## Zinc finger protein 148 (Znf148), Mus musculus

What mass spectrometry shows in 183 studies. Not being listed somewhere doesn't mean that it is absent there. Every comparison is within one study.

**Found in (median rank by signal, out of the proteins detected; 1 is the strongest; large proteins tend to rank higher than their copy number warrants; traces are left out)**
cardiac outflow tract: no. 700 of 6200 (1 study)
ML-1 cells: no. 1800 of 7000 (1 study)
forebrain excitatory neurons: no. 1700 of 4700 (1 study)
immortalized bone marrow-derived macrophages: no. 1900 of 5100 (1 study)
E0771 cells: no. 2200 of 6000 (1 study)
T cells: no. 2200 of 6100 (3 studies, 1600 to 3700)
naive CD8+ T cells: no. 2100 of 4700 (2 studies, 1900 to 2300)
thymus: no. 2800 of 7900 (2 studies, 2000 to 3600)
B cells: no. 2500 of 6000 (3 studies, 2300 to 3600)
aorta: no. 2200 of 4800 (1 study)
natural killer cells: no. 2200 of 4600 (1 study)
blood progenitor cells: no. 3000 of 8300 (1 study)
inhibitory forebrain neurons: no. 2100 of 3800 (1 study)
neocortex: no. 2400 of 5100 (1 study)
Neuro-2a cells: no. 2600 of 5500 (2 studies, 2000 to 3100)
naive CD4+ T cells: no. 2300 of 4200 (2 studies, 2200 to 2300)
hepatoma cells: no. 3300 of 8600 (1 study)
microglia: no. 3000 of 7000 (5 studies, 2000 to 4900)
activated CD4+ T cells: no. 2400 of 4600 (2 studies, 2400 to 2500)
Th17 cells: no. 2800 of 6000 (1 study)
mIMCD-3 cells: no. 2500 of 4700 (1 study)
muscle stem cells: no. 2800 of 5900 (2 studies, 2600 to 3000)
CD4+ T cells: no. 3100 of 7100 (7 studies, 2200 to 3700)
cerebellum: no. 2900 of 6300 (4 studies, 1500 to 3700)
pancreatic epithelial cells: no. 2700 of 5400 (1 study)
spleen B cells: no. 2900 of 5900 (2 studies, 2500 to 3200)
activated B cells: no. 3300 of 7800 (2 studies)
leukemia stem cells: no. 2900 of 6100 (2 studies, 1700 to 4100)
brain endothelial cells: no. 2800 of 5500 (3 studies, 1400 to 4600)
GT1-7 cells: no. 2500 of 4200 (1 study)
cortical GFP-negative cells: no. 2600 of 4700 (1 study)
ovary: no. 3200 of 6900 (2 studies, 2700 to 3700)
femur: no. 3100 of 6200 (1 study)
hepatocytes: no. 3000 of 5900 (2 studies, 1400 to 4600)
marginal zone B cells: no. 2800 of 4900 (1 study)
splenic marginal zone B cells: no. 2800 of 4900 (1 study)
pancreatic cancer cells: no. 3300 of 7100 (1 study)
pelvis: no. 3100 of 6100 (1 study)
podocytes: no. 3500 of 7400 (1 study)
CGR8 cells: no. 3100 of 6000 (1 study)
cytotoxic T cells: no. 3300 of 6800 (3 studies, 3300 to 4000)
cortical neurons (Mus musculus with West Nile virus): no. 2800 of 4800 (1 study)
B16-F10 cells: no. 3500 of 7400 (1 study)
CD8+ T cells: no. 3400 of 6800 (10 studies, middle half 3200 to 3900)
AML cells: no. 3100 of 5600 (1 study)
γδT17 cells: no. 3300 of 6100 (1 study)
cortical neurons: no. 3300 of 6000 (5 studies, 2400 to 4400)
induced regulatory T cells: no. 2600 of 3800 (1 study)
primary neurons: no. 4100 of 9200 (1 study)
spinal cord neural stem cells: no. 3200 of 5400 (1 study)
Ba/F3 cells: no. 3300 of 5700 (1 study)
C2C12 cells: no. 3700 of 7200 (1 study)
preCFU-E bone marrow progenitors: no. 2900 of 4400 (1 study)
spermatogonia: no. 3800 of 7300 (1 study)
colon epithelium (Mus musculus with Citrobacter rodentium): no. 3500 of 6300 (1 study)
bone marrow pro/pre-B cells: no. 2900 of 4200 (1 study)
Th2 cells: no. 3800 of 7200 (2 studies, 3300 to 4300)
lymph node T cells: no. 3700 of 7000 (1 study)
CLU177 cells: no. 2900 of 4100 (1 study)
bone marrow inflammatory monocytes: no. 3700 of 6700 (1 study)
IMG microglial cells: no. 4000 of 7700 (2 studies, 3100 to 5000)
glomerulus: no. 3900 of 7400 (2 studies, 3900 to 4000)
retina: no. 3800 of 6800 (2 studies)
bEnd.3 cells: no. 3500 of 5600 (1 study)
embryonic fibroblasts: no. 3900 of 6800 (11 studies, middle half 3300 to 4200)
neuroblastoma tumor: no. 4200 of 8200 (2 studies, 4100 to 4400)
astrocytes: no. 3700 of 6200 (1 study)
lung: no. 4300 of 8400 (3 studies, 4100 to 4900)
fibroblasts: no. 3300 of 4800 (1 study)
mast cells: no. 3800 of 6600 (1 study)
blood myeloid cells: no. 3700 of 6000 (1 study)
glomeruli: no. 4700 of 9700 (1 study)
pancreatic islets: no. 4100 of 7200 (2 studies, 4000 to 4200)
colon epithelial cells: no. 4200 of 7300 (2 studies, 3900 to 4400)
forearm bone: no. 3900 of 6400 (1 study)
Hepa 1-6 cells: no. 4300 of 7800 (1 study)
kidney glomerulus: no. 4600 of 8800 (1 study)
NIH-3T3 cells: no. 3900 of 6200 (2 studies, 3100 to 4700)
BV-2 cells: no. 3900 of 6200 (3 studies, 2200 to 5400)
spleen: no. 4600 of 8500 (4 studies, 3100 to 5900)
LM3 cells: no. 3800 of 5800 (1 study)
tenocytes: no. 4000 of 6200 (1 study)
hematopoietic progenitor cells: no. 4200 of 6600 (1 study)
liver: no. 4400 of 7200 (10 studies, middle half 3000 to 5500)
pluripotent stem cells: no. 4400 of 7000 (1 study)
colon: no. 5200 of 9400 (2 studies, 4000 to 6500)
mini-oocytes: no. 4200 of 6000 (1 study)
adipose tissue: no. 4400 of 6500 (1 study)
spermatocytes: no. 4600 of 7000 (1 study)
brain: no. 5200 of 8900 (4 studies, 1200 to 5600)
MutuDC cells: no. 4400 of 6400 (1 study)
stomach: no. 5000 of 8000 (2 studies, 4100 to 5800)
testis: no. 5500 of 9600 (2 studies)
intestinal epithelial cells: no. 4800 of 7300 (1 study)
embryo head: no. 4900 of 7400 (1 study)
pancreas: no. 4900 of 7400 (2 studies, 4700 to 5100)
bone marrow-derived macrophages: no. 5000 of 7800 (1 study)
forebrain: no. 5200 of 7600 (1 study)
kidney: no. 5600 of 8200 (3 studies, 4300 to 5800)
spinal cord macrophages: no. 5800 of 8400 (1 study)

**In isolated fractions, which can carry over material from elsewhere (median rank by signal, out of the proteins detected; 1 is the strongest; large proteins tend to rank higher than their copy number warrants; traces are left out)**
C2C12 cells, nucleus: no. 800 of 5800 (1 study)
liver, pericentric heterochromatin: no. 540 of 2100 (1 study)
brain, pericentric heterochromatin: no. 630 of 2800 (1 study)
brain, nucleus: no. 780 of 3100 (1 study)

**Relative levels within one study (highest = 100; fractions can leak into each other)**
microglia 100, BV-2 cells 13, cultured microglia 13
fractions of neural stem cells: nucleus 100, whole 23, cytosol 14

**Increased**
mouse oocytes and preimplantation embryos; 8-cell embryo vs 4-cell embryo: quantified only in 8-cell (n=3)
mouse embryonic fibroblasts and early iPSC colonies during reprogramming with Yamanaka factors; CYLD-deficient vs wild-type, day 4 of reprogramming: 1.7× (n=3)
chromatin purified by SPACE from 46C mouse embryonic stem cells; 2i + LIF medium vs serum + LIF medium: 3.1× (n=2)
46C mouse embryonic stem cells; 2i + LIF medium vs serum + LIF medium: 2× (n=2)
mouse CCE embryonic stem cells; Lsd1 knockout vs wild type: 1.5× (n=4)
intestinal epithelial cells isolated from the colon of mice; wild-type Citrobacter rodentium infection vs uninfected: 1.4× (n=2)

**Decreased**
primary B cells from mouse lymph nodes, activated in culture; LPS + IL-4 stimulation vs naive: 1.9× (n=3)
CD19+ B cells sorted from lymph nodes of adult C57BL/6 mice; LPS and IL-4 (24 h) vs naive: 1.5× (n=3)
B cells purified from lymph nodes of adult C57BL/6 mice; anti-CD40 (40 h) vs naive: 1.6× (n=3)
B cells purified from lymph nodes of adult C57BL/6 mice; anti-IgM (40 h) vs naive: 1.9× (n=3)
B cells purified from lymph nodes of adult C57BL/6 mice; anti-IgM + anti-CD40 (40 h) vs naive: 1.9× (n=3)
B cells purified from lymph nodes of adult C57BL/6 mice; anti-IgM + anti-CD40 + IL-4 (40 h) vs naive: 1.7× (n=3)
CD8+ T cells from wild-type mice; CD3/CD28 stimulation for 48 h vs not stimulated, Foxk1 knockout: 2× (n=4)
decellularized extracellular matrix of colon from mice; DSS colitis day 80 vs healthy: 2× (n=5)
mouse embryonic stem cells (E14TG2a) differentiated towards epiblast-like cells; 48 h of epiblast-like cell induction vs untreated: 2× (n=4)
mouse embryonic stem cells (E14TG2a) differentiated towards epiblast-like cells; 72 h of epiblast-like cell induction vs untreated: 2.3× (n=4)
mouse CCE embryonic stem cells; wild-type LSD1 rescue vs Lsd1 knockout: 1.5× (n=4)
mouse CCE embryonic stem cells; catalytic-mutant LSD1 (A540E/K662A) rescue vs Lsd1 knockout: 1.5× (n=4)
mini-gut organoids grown from mouse Lgr5+ intestinal stem cells in Matrigel; differentiated enterocyte-like state (Wnt inhibition with IWP-2) vs crypt-like state (Wnt stimulation with CHIR99021): 1.8× (n=3)
mini-gut organoids grown in Matrigel from mouse Lgr5+ intestinal stem cells; differentiated (Wnt inhibition, IWP-2) vs crypt-like (Wnt stimulation, CHIR99021): 1.8× (n=3)
naive CD4+ T cells purified from spleens of mice; 24 h activation with anti-CD3/CD28 vs resting, young mice: 3× (n=3)
primary myoblasts isolated from mouse gastrocnemius muscle and expanded in culture; ERK inhibitor (24 h) vs DMSO: quantified only in DMSO control (n=3)

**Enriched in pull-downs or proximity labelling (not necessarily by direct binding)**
anti-HA pull-downs from mouse B3 pre-B cells; HA-IKZF1 wild-type pull-down vs control cells pull-down: 32× (n=3)
nuclear extracts of mouse embryonic stem cells incubated with beads; Klf2 pull-down vs control pull-down: 2.2× (n=2, technical repeats)
anti-GFP pull-downs from nuclear extracts of mouse E14 embryonic stem cells; Mta2-GFP pull-down vs untagged control pull-down: 2× (n=3, technical repeats)
streptavidin pull-downs of nuclear lysates from mouse embryonic stem cells expressing BASU-tagged constructs; CBX7 reader-BASU pull-down vs nuclear BASU alone: 2.4× (n=4)
streptavidin pull-downs of nuclear lysates from mouse embryonic stem cells expressing BASU-tagged constructs; TAF3 reader-BASU pull-down vs nuclear BASU alone: 2.9× (n=4)
streptavidin pull-downs from mouse embryonic stem cells stably expressing BirA* fusion proteins; BirA*-LSD1 pull-down vs BirA*-NLS, before retinoic acid: 8.4× (n=4)
streptavidin pull-downs from mouse embryonic stem cells stably expressing BirA* fusion proteins; BirA*-LSD1 pull-down vs BirA*-NLS, retinoic acid for 66 h: 2.9× (n=4)
streptavidin pull-downs from mouse gastruloids expressing a p300 proximity-labelling fusion; biotin-labelled p300 proximity pull-down vs no-biotin control: 7.4× (n=3)
immunoprecipitates from liver nuclear extracts of mice; anti-PER2 immunoprecipitation vs IgG control, wild-type extract: 2.4× (n=2)
GST pull-downs from nuclear extracts of livers of adult male C57BL/6N mice; GST-Zfp697 pull-down vs GST alone: quantified only in GST-Zfp697 (n=3)

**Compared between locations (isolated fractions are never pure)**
Mus musculus; isolated brain endothelial cells vs full brain tissue: quantified only in Brain endothelial cells (n=4)
Mus musculus; cerebellum vs frontal cortex: 1.7× higher (n=8)
Mus musculus; kidney vs brain: 1.5× lower (n=2)
Mus musculus; liver vs brain: 1.5× lower (n=2)
Mus musculus nuclear extract; lung vs liver, ZT7: 1.9× lower (n=3)
mouse neural stem cells; nucleus vs whole cell input: 4.3× higher (n=4)
mouse neural stem cells; nucleus vs cytosol: 6.1× higher (n=4)

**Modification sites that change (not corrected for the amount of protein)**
S250 phosphorylation (Q61624): cultured hippocampal neurons from mouse embryos (DIV21); high KCl (56 mM, 5 min) vs low KCl (5.6 mM, 5 min): 1.8× higher (n=4)
S412 phosphorylation (Q61624): mouse 3T3-L1 adipocytes differentiated in culture; insulin (100 nM, 10 min) vs no insulin, in control cells: 1.7× higher (n=6)
S412 phosphorylation (Q61624): mouse 3T3-L1 adipocytes differentiated in culture; chronic insulin vs untreated, both insulin-stimulated: 1.6× lower (n=4)
S412 phosphorylation (Q61624): Erk1-knockout, Erk2-null mouse embryonic stem cells expressing analogue-sensitive Erk2 Q103A and inducible cRAF-ErT2; 4OHT induction of cRAF-ErT2 (2 h) vs non-induced, both with DMSO: 2.3× higher (n=3)
S412 phosphorylation (Q61624): Erk1-knockout, Erk2-null mouse embryonic stem cells expressing analogue-sensitive Erk2 Q103A and inducible cRAF-ErT2; 1-NM-PP1 vs DMSO pretreatment, both with 4OHT induction: 1.8× lower (n=3)
S665 phosphorylation (Q61624): mouse Ba/F3 pro-B cells expressing JAK2; JAK2 V617F vs wild-type JAK2, both untreated: 2.4× lower (n=4)
S665 phosphorylation (Q61624): mouse Ba/F3 pro-B cells expressing JAK2; ruxolitinib and EPO vs EPO alone, wild-type JAK2: 1.7× lower (n=4)
S665 phosphorylation (Q61624): mouse embryonic stem cells (E14TG2a) differentiated towards epiblast-like cells; 72 h of epiblast-like cell induction vs untreated: quantified only in 0 min (n=4)
S784 phosphorylation (Q61624): mouse NMuMG mammary epithelial cells stably expressing the indicated construct; Fgfr2 lacking exon 18 overexpression vs GFP: quantified only in Fgfr2-dE18 (n=4)
T670 phosphorylation (Q61624): mouse Ba/F3 cells expressing FLT3-ITD with the insertion in the juxtamembrane domain; quizartinib (24 h) vs untreated: 1.7× lower (n=4)